**Clostridioides difficile 630 proteome in anaerobic co-culture with Agathobacter rectalis (rows 1–348 of 1744)**

Clostridioides difficile 630 was grown anaerobically in mGAM medium together with Agathobacter rectalis, a butyrate-producing gut bacterium. The mixed culture was measured by label-free DIA mass spectrometry, and only peptides assigned to C. difficile were used for this list. A. rectalis made up the larger share of biomass in this pairing.

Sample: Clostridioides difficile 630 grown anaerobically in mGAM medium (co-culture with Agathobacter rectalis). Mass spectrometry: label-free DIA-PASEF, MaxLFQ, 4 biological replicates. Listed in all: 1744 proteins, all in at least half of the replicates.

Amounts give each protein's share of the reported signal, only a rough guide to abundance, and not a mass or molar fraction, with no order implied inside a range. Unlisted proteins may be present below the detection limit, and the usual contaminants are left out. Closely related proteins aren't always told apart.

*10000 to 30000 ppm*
- acdB – Acyl-CoA dehydrogenase, short-chain specific
- CD630_36640 – Aminotransferase
- etfA1 – Alpha-subunit of electron transfer flavoprotein
- etfB1 – Electron transfer flavoprotein small subunit
- gluD – Glutamate dehydrogenase
- pfo – Pyruvate:ferredoxin oxidoreductase
- sucD – Succinate-semialdehyde dehydrogenase (NAD(P)+)
- tuf1 – Elongation factor Tu

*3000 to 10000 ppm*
- 4hbD – 4-hydroxybutyrate dehydrogenase (4-hydroxybutanoate:NAD+ oxidoreductase)
- adhE1 – Aldehyde-alcohol dehydrogenase
- aspB – Aminotransferase
- atpD – ATP synthase subunit beta
- bcd2 – Butyryl-CoA dehydrogenase
- buk – Probable butyrate kinase
- cat2 – 4-hydroxybutyrate CoA transferase
- CD630_01150 – 4Fe-4S ferredoxin, iron-sulfur binding domain protein, delta subunit
- CD630_01160 – Ferredoxin/flavodoxin oxidoreductase,alpha subunit
- CD630_01170 – Ferredoxin/flavodoxin oxidoreductase,beta subunit
- CD630_01180 – Ferredoxin/flavodoxin oxidoreductase,gamma subunit
- CD630_04890 – phosphoribosylaminoimidazolesuccinocarboxamide synthase
- CD630_05570 – Uridine kinase
- CD630_08280 – Oxidative stress glutamate synthase
- CD630_08730 – ABC-type transport system, sugar-family extracellular solute-binding protein
- CD630_17970 – Coenzyme A disulfide reductase (CoA-disulfide reductase) (CoADR)
- CD630_24560 – ABC-type transport system, sugar-family ATP-binding protein
- CD630_28420 – Nitrilase (Carbon-nitrogen hydrolase)
- CD630_30140 – PTS system, mannose-specfic IIB component
- celA – PTS system, cellobiose-specific IIB component
- celC – PTS system, cellobiose-specific IIA component
- celF – 6-phospho-beta-glucosidase
- dnaK – Chaperone protein DnaK
- eno – Enolase
- etfA3 – Electron transfer flavoprotein subunit alpha
- etfB3 – Electron transfer flavoprotein small subunit
- fliC – Flagellin
- fusA – Elongation factor G
- gapA – Glyceraldehyde-3-phosphate dehydrogenase
- hadA – Isocaprenoyl-CoA:2-hydroxyisocaproate CoA-transferase
- hadB – Subunit of oxygen-sensitive 2-hydroxyisocaproyl-CoA dehydratase B
- hadC – Subunit of oxygen-sensitive 2-hydroxyisocaproyl-CoA dehydratase C
- hadI – Activator of 2-hydroxyisocaproyl-CoA dehydratase
- hcp – Hydroxylamine reductase
- iorA – Indolepyruvate oxidoreductase subunit IorA
- ldhA – D-lactate dehydrogenase
- pgk – Phosphoglycerate kinase
- ppdK – Pyruvate, phosphate dikinase
- prdA – D-proline reductase proprotein prdA
- prdB – Proline reductase (Selenocysteine)
- proS2 – Proline--tRNA ligase 2
- ptsG-BC – PTS system, glucose-specific IIBC component
- rbr – Rubrerythrin
- rplA – Large ribosomal subunit protein uL1
- rplB – Large ribosomal subunit protein uL2
- rplC – Large ribosomal subunit protein uL3
- rplD – Large ribosomal subunit protein uL4
- rplE – Large ribosomal subunit protein uL5
- rplJ – Large ribosomal subunit protein uL10
- rplL – Large ribosomal subunit protein bL12
- rplM – Large ribosomal subunit protein uL13
- rplO – Large ribosomal subunit protein uL15
- rplU – Large ribosomal subunit protein bL21
- rpmC – Large ribosomal subunit protein uL29
- rpmE – Large ribosomal subunit protein bL31
- rpoA – DNA-directed RNA polymerase subunit alpha
- rpsB – Small ribosomal subunit protein uS2
- rpsC – Small ribosomal subunit protein uS3
- rpsD – Small ribosomal subunit protein uS4
- rpsF – Small ribosomal subunit protein bS6
- rpsG – Small ribosomal subunit protein uS7
- rpsH – Small ribosomal subunit protein uS8
- rpsI – Small ribosomal subunit protein uS9
- rpsJ – Small ribosomal subunit protein uS10
- rpsK – Small ribosomal subunit protein uS11
- rpsS – Small ribosomal subunit protein uS19
- slpA – Precursor of the S-layer proteins
- tdcB – L-threonine dehydratase catabolic TdcB
- tkt' – Transketolase, central and C-terminal (Sedoheptulose-7-phosphate:D-glyceraldehyde-3-phosphate glycolaldehydetransferase)
- tsf – Elongation factor Ts

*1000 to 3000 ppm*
- abfD – Gamma-aminobutyrate metabolism dehydratase/isomerase [includes: 4-hydroxybutyryl-coa dehydratase vinylacetyl-coa-delta-isomerase]
- ackA – Acetate kinase
- adk – Adenylate kinase
- appA – ABC-type transport system, oligopeptide-family solute-binding protein
- aspB1 – Glutamate synthase
- aspC – Aminotransferase
- aspS – Aspartate--tRNA ligase
- bglA7 – 6-phospho-beta-glucosidase, bglA7
- buk2 – Probable butyrate kinase
- cat1 – Succinyl-CoA:coenzyme A transferase
- CD630_06720 – GTP cyclohydrolase 1 type 2 homolog
- CD630_07340 – RNA-binding protein
- CD630_07900 – Hydrolase, NUDIX family
- CD630_07950 – Probable transcriptional regulatory protein CD630_07950
- CD630_08070 – Uncharacterized protein
- CD630_08120 – Universal stress protein A (UspA)
- CD630_09420 – Phage protein
- CD630_12190 – DUF3866 family protein
- CD630_12470 – Zinc ribbon domain-containing protein
- CD630_13570 – Peptidyl-prolyl isomerase
- CD630_15360 – Ferredoxin--NADP(+) reductase subunit alpha
- CD630_17490 – 2-hydroxyacyl-CoA dehydratase
- CD630_17960 – Nitrite and sulfite reductase subunit
- CD630_21740 – ABC-type transport system,cystine/aminoacid-family extracellular solute-binding protein
- CD630_22380 – YhcH/YjgK/YiaL family protein
- CD630_23820 – Pyridoxal phosphate-dependent transferase
- CD630_26130 – Peptidase, M24 family
- CD630_26830 – Phosphate propanoyltransferase
- CD630_27520 – Uncharacterized protein
- CD630_27740 – Glycosyl transferase, family 2
- CD630_28010 – Preprotein translocase, yajc subunit
- CD630_30280 – Phosphosugar isomerase
- CD630_34060 – Iron-only hydrogenase,electron-transferring subunit HymB-like
- CD630_35210 – Peptidase T, M20B family
- CD630_35440 – Transcriptional regulator, AsnC/Lrp family
- CD630_36670 – Selenium metabolism protein yedf
- celG – Cellobiose-phosphate degrading protein
- clpP1 – ATP-dependent Clp protease proteolytic subunit
- clpX – ATP-dependent Clp protease ATP-binding subunit ClpX
- codY – Global transcriptional regulator CodY
- cooS – Carbon monoxide dehydrogenase
- crt2 – short-chain-enoyl-CoA hydratase
- cspB – Cold shock protein CspB
- dnaA – Chromosomal replication initiator protein DnaA
- dnaN – Beta sliding clamp
- fba – Fructose-1,6-bisphosphate aldolase
- fhs – Formate--tetrahydrofolate ligase
- flhA – Flagellar biosynthesis protein FlhA
- frr – Ribosome-recycling factor
- ftsZ – Cell division protein FtsZ
- fusA1 – Elongation factor G (EF-G)
- galE – UDP-glucose 4-epimerase
- glgD – Glycogen biosynthesis protein
- glmS – Glutamine--fructose-6-phosphate aminotransferase [isomerizing]
- groEL – Chaperonin GroEL
- groES – Co-chaperonin GroES
- guaA – GMP synthase [glutamine-hydrolyzing]
- guaB – Inositol-5'-monophosphate dehydrogenase (IMP dehydrogenase) (IMPDH) (IMPD)
- hbd – 3-hydroxybutyryl-CoA dehydrogenase
- hpf – Ribosome hibernation promoting factor
- hpt – Hypoxanthine phosphoribosyltransferase
- htpG – Heat shock protein 90 (Heat shock protein HtpG)(High temperature protein G)
- hupA – Non-specific DNA-binding protein HBsu signal recognition particle-like (SRP) component
- ileS – Isoleucine--tRNA ligase
- infB – Translation initiation factor IF-2
- infC – Translation initiation factor IF-3
- iorB – Indole pyruvate ferredoxin/flavodoxin oxidoreductase
- iunH – Nucleoside hydrolase, IUNH family
- lysS – Lysine--tRNA ligase
- mreB1 – Cell shape-determining protein MreB
- mreB2 – Cell shape-determining protein MreB
- norV – Anaerobic nitric oxide reductase flavorubredoxin (FlRd) (FlavoRb)
- nusG – Transcription termination/antitermination protein NusG
- panC – Pantothenate synthetase
- pepD – Cytosol non-specific dipeptidase
- pfkA – ATP-dependent 6-phosphofructokinase
- pflD – Pyruvate formate-lyase
- plfB – Formate acetyltransferase
- pnp – Polyribonucleotide nucleotidyltransferase
- ppaC – inorganic diphosphatase
- prs – Ribose-phosphate pyrophosphokinase
- ptb – Phosphate butyryltransferase
- ptsH – PTS system, HPr protein
- purC – Phosphoribosylaminoimidazole-succinocarboxamide synthase
- purD – Phosphoribosylamine--glycine ligase
- purE – N5-carboxyaminoimidazole ribonucleotide mutase
- purH – Bifunctional purine biosynthesis protein PurH
- purL – Phosphoribosylformylglycinamidine synthase
- pycA – Pyruvate carboxylase
- pyk – Pyruvate kinase
- rbo – Desulfoferrodoxin
- rnfB – Ion-translocating oxidoreductase complex subunit B
- rplF – Large ribosomal subunit protein uL6
- rplN – Large ribosomal subunit protein uL14
- rplP – Large ribosomal subunit protein uL16
- rplR – Large ribosomal subunit protein uL18
- rplS – Large ribosomal subunit protein bL19
- rplT – Large ribosomal subunit protein bL20
- rplV – Large ribosomal subunit protein uL22
- rplW – Large ribosomal subunit protein uL23
- rplX – Large ribosomal subunit protein uL24
- rpmD – Large ribosomal subunit protein uL30
- rpmG – Large ribosomal subunit protein bL33
- rpoB – DNA-directed RNA polymerase subunit beta
- rpoC – DNA-directed RNA polymerase subunit beta'
- rpsA – 30S ribosomal protein S1
- rpsE – Small ribosomal subunit protein uS5
- rpsM – Small ribosomal subunit protein uS13
- rpsP – Small ribosomal subunit protein bS16
- rpsQ – Small ribosomal subunit protein uS17
- rpsU – Small ribosomal subunit protein bS21
- sdaB – L-serine dehydratase
- serS1 – Serine--tRNA ligase
- spoVG – Putative septation protein SpoVG
- thlA – Acetyl-CoA acetyltransferase
- thrS – Threonine--tRNA ligase
- thyX – Flavin-dependent thymidylate synthase
- tig – Trigger factor
- tkt1 – Transketolase, N-terminal (Sedoheptulose-7-phosphate:D-glyceraldehyde-3-phosphate glycolaldehydetransferase)
- tpi – Triosephosphate isomerase
- tyrS – Tyrosine--tRNA ligase
- upp – Uracil phosphoribosyltransferase
- uvrB – UvrABC system protein B
- ychF – Ribosome-binding ATPase YchF

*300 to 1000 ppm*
- alaS – Alanine--tRNA ligase
- argS – Arginine--tRNA ligase
- asd – Aspartate-semialdehyde dehydrogenase
- asnA – Aspartate--ammonia ligase
- asnC – Asparagine--tRNA ligase
- atpC1 – ATP hydrolase epsilon chain
- atpF – ATP synthase subunit b
- bglF5 – PTS system, beta-glucoside-specific IIABC component, bglF5
- cbiK – Sirohydrochlorin cobaltochelatase
- CD630_00190 – Glycosyl transferase
- CD630_00290 – Membrane protein
- CD630_00930 – Ribosomal protein L14E/L6E/L27E-like
- CD630_01760 – Oxidoreductase, NAD/FAD binding subunit
- CD630_02720 – Uncharacterized protein
- CD630_05440 – Ornithine cyclodeaminase
- CD630_05590 – Transcriptional regulator, ArsR family
- CD630_08400 – Isomerase/hydrolase
- CD630_08410 – 5-aminoimidazole-4-carboxamide ribonucleotide transformylase
- CD630_08450 – Nuclease
- CD630_08650 – Protein-ADP-ribose hydrolase
- CD630_08770 – ABC-type transport system, sugar-family ATP-binding protein
- CD630_08930 – Iron-dependent hydrogenase
- CD630_09760 – Phage protein
- CD630_11250 – Nitroreductase-family protein
- CD630_11760 – DUF177 domain-containing protein
- CD630_12800 – Fe-s iron-sulfur cluster assembly protein, nifu family
- CD630_12840 – Membrane protein
- CD630_13770 – Membrane protein
- CD630_14170 – ATP-binding protein
- CD630_14740 – Rubrerythrin (Rr)
- CD630_15240 – Rubrerythrin
- CD630_15860 – DUF4015 domain-containing protein
- CD630_16150 – ABC-type transport system, permease
- CD630_16230 – Oxidoreductase
- CD630_16390 – Tellurite associated resistance protein
- CD630_16840 – Radical SAM superfamily protein
- CD630_17170 – DUF917 domain-containing protein
- CD630_17300 – Iron-sulfur cluster carrier protein
- CD630_17790 – tRNA(Ile)-lysidine/2-thiocytidine synthase N-terminal domain-containing protein
- CD630_19530 – Coenzyme F420:L-glutamate ligase-like domain-containing protein
- CD630_19700 – Enzyme, cyclase family
- CD630_20080 – Hydrolase
- CD630_20680 – ABC-type transport system, ATP-binding protein
- CD630_21690 – Iron-sulfur binding protein
- CD630_21770 – ABC-type transport system,cystine/aminoacid-family extracellular solute-binding protein
- CD630_21810 – Alpha/beta hydrolase
- CD630_23230 – Sugar-phosphate dehydrogenase
- CD630_24110 – Putative pyruvate, phosphate dikinase regulatory protein
- CD630_24470 – Histidine triad (HIT) protein
- CD630_25150 – Aminotransferase
- CD630_26970 – Peptidase, M20D family
- CD630_30090 – Pyridine nucleotide-disulphide oxidoreductase, class I
- CD630_30270 – PTS system, glucose-like IIA component
- CD630_30300 – PTS system, glucose-like IIBC component
- CD630_30990 – Peptidase M20 domain-containing protein 2
- CD630_31470 – DNA (cytosine-5-)-methyltransferase
- CD630_32370 – Proline racemase
- CD630_32520 – ribonucleoside-diphosphate reductase
- CD630_34070 – Iron-only hydrogenase, catalytic subunit HymC-like
- CD630_34560 – 5-formyltetrahydrofolate cyclo-ligase
- CD630_35710 – SEC-C domain-containing protein
- cfa – Cyclopropane-fatty-acyl-phospholipid synthase
- clpC – Class III stress response-related ATPase, AAA+ superfamily
- coaX – Type III pantothenate kinase
- cobB – Cobyrinate a,c-diamide synthase
- cysS – Cysteine--tRNA ligase
- der – GTPase Der
- dltA – D-alanine--D-alanyl carrier protein ligase
- dltC – D-alanyl carrier protein
- dnaJ – Chaperone protein DnaJ
- efp – Elongation factor P
- era – GTPase Era
- ermB – rRNA adenine N-6-methyltransferase
- fabF – 3-oxoacyl-[acyl-carrier-protein] synthase 2
- fabG – 3-oxoacyl-[acyl-carrier-protein] reductase
- fabK – Probable nitronate monooxygenase
- fliF – Flagellar M-ring protein
- ftsY – Signal recognition particle receptor FtsY
- gcvPB – Probable glycine dehydrogenase (decarboxylating) subunit 2
- gcvTPA – Multifunctional fusion protein
- glmM – Phosphoglucosamine mutase
- glnS – Glutamine--tRNA ligase
- glpK2 – Glycerol kinase
- glsA – Glutaminase
- gltX – Glutamate--tRNA ligase
- glyA – Serine hydroxymethyltransferase
- glyQ – Glycine--tRNA ligase alpha subunit
- glyS – Glycine--tRNA ligase beta subunit
- gpmI – 2,3-bisphosphoglycerate-independent phosphoglycerate mutase
- grdE – Glycine reductase complex component B subunits alpha and beta (Selenoprotein PB alpha/beta)
- greA – Transcription elongation factor GreA
- grpE – Protein GrpE
- gyrA – DNA gyrase subunit A
- gyrB – DNA gyrase subunit B
- hemB – Delta-aminolevulinic acid dehydratase
- iscS2 – Cysteine desulfurase IscS
- leuS – Leucine--tRNA ligase
- ltaE – Low specificity L-threonine aldolase
- metG – Methionine--tRNA ligase
- metK – S-adenosylmethionine synthase
- minD – Septum site-determining protein MinD
- mnmG – tRNA uridine 5-carboxymethylaminomethyl modification enzyme MnmG
- mreC – Cell shape-determining protein MreC
- murA – UDP-N-acetylglucosamine 1-carboxyvinyltransferase
- murC – UDP-N-acetylmuramate--L-alanine ligase
- murD – UDP-N-acetylmuramoylalanine--D-glutamate ligase
- nadD – Probable nicotinate-nucleotide adenylyltransferase
- nadE – NH(3)-dependent NAD(+) synthetase
- pheT – Phenylalanine--tRNA ligase beta subunit
- ppiB – Peptidyl-prolyl cis-trans isomerase
- prdC – Electron transfer protein
- prfA – Peptide chain release factor 1
- proS1 – Proline--tRNA ligase 1
- ptb1 – Phosphate butyryltransferase (Phosphotransbutyrylase)
- ptsI – Phosphoenolpyruvate-protein phosphotransferase
- purA – Adenylosuccinate synthetase
- purB – Adenylosuccinate lyase
- purF – Amidophosphoribosyltransferase
- purG – Phosphoribosylformylglycinamidine cyclo-ligase
- purN – Phosphoribosylglycinamide formyltransferase
- pyrE – Orotate phosphoribosyltransferase
- pyrH – Uridylate kinase
- relA – GTP diphosphokinase
- rex – Redox-sensing transcriptional repressor Rex
- rho – Transcription termination factor Rho
- rnfC – Ion-translocating oxidoreductase complex subunit C
- rny – Ribonuclease Y
- rpiB2 – Ribose-5-phosphate isomerase 2
- rplK – Large ribosomal subunit protein uL11
- rplQ – Large ribosomal subunit protein bL17
- rpmF – Large ribosomal subunit protein bL32
- rpoZ – DNA-directed RNA polymerase subunit omega
- rpsO – Small ribosomal subunit protein uS15
- secA1 – Protein translocase subunit SecA 1
- sigA1 – RNA polymerase sigma factor SigA
- spo0A – Stage 0 sporulation protein A homolog
- srlEa – PTS system, sorbitol-specific IIB N-terminal component (Glucitol)
- ssb1 – Single-stranded DNA-binding protein
- tal – Probable transaldolase
- terD – Tellurium resistance protein terD
- tetM – Tetracycline resistance protein Tn5397
- thiH – Thiamine biosynthesis protein ThiH
- trxA – Thioredoxin
- uvrC – UvrABC system protein C
- valS – Valine--tRNA ligase
- xpt – Xanthine phosphoribosyltransferase

Electron transfer flavoproteins, an aminotransferase, short-chain acyl-CoA dehydrogenase, succinate-semialdehyde dehydrogenase and pyruvate:ferredoxin oxidoreductase head the list. Proline reductase subunits PrdA and PrdB and butyrate kinase are among the abundant proteins, consistent with Stickland and butyrate fermentation. The four replicates are aliquots of a single co-culture, so they reflect technical rather than biological variation.